**CELE_Y50D4B.1, PB1 domain-containing protein in Caenorhabditis elegans**

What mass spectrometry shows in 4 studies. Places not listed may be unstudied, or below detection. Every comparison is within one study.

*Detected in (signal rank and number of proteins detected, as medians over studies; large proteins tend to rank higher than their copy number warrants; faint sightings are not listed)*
- whole animal  #2000 of 6000 (1 study)
- young adult  #3300 of 5400 (1 study)

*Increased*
- UV-B (60 mJ/cm2, 6 h) vs mock treatment, in whole L1 larvae of Caenorhabditis elegans (wild type N2): 1.6x (n=5)
- UV-B (60 mJ/cm2, 6 h) vs mock treatment, in whole L1 larvae of Caenorhabditis elegans lin-52(n771) mutants: 1.6x (n=5)
- 200 µg/mL silica nanoparticles vs water mock control, in whole 4-day-old adult Caenorhabditis elegans EG1285 unc-47p::GFP GABAergic reporter worms: 2.8x (n=6)